Title: Enoyl-CoA delta isomerase 1, mitochondrial (DCI) in Bos taurus

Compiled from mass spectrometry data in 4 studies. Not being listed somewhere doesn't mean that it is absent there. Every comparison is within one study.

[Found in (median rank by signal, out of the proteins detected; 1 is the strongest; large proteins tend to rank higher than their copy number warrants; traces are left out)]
- kidney | #640 of 5200 (1 study)
- submandibular gland | #760 of 3100 (1 study)
- arcuate nucleus | #1600 of 4300 (1 study)
- rumen epithelium | #1400 of 3000 (1 study)